# Uncharacterized protein C26H5.07c (SPAC26H5.07c) in Schizosaccharomyces pombe

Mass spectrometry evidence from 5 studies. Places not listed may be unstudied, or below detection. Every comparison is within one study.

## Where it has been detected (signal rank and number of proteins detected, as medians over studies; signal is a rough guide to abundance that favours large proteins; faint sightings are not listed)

  cultured cells; no. 1100 of 2400 (3 studies, 880 to 1600)

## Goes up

  phosphate-free medium for 8 h vs before starvation [Schizosaccharomyces pombe whole-cell lysates]: 1.4x
  phosphate-free medium for 12 h vs before starvation [Schizosaccharomyces pombe whole-cell lysates]: 1.6x
  phosphate-free medium for 24 h vs before starvation [Schizosaccharomyces pombe whole-cell lysates]: 2x
  phosphate starvation for 12 h vs phosphate-replete medium [culture medium of Schizosaccharomyces pombe cells grown in defined synthetic medium for 12 h]: 2.9x (n=3)